**RE08710p (Dmel\CG16749) in Drosophila melanogaster [Q9VHF7]**

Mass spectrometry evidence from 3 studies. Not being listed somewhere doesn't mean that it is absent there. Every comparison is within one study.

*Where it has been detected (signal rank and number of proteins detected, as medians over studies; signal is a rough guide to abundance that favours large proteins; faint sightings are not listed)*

larva	#1900 of 5100 (2 studies, 1600 to 2300)

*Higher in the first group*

heterozygous dilp1 mutation vs mtDNA mutator alone [whole third instar Drosophila melanogaster larvae]: 1.8-fold (n=4)

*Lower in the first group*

P. entomophila infection (6 h) vs uninfected [dissected guts of adult male Drosophila melanogaster]: 3.2-fold (n=5)
P. entomophila infection (16 h) vs uninfected [dissected guts of adult male Drosophila melanogaster]: 6.6-fold (n=5)
P. entomophila infection (16 h) vs uninfected [dissected guts of adult female Drosophila melanogaster]: 7.2-fold (n=5)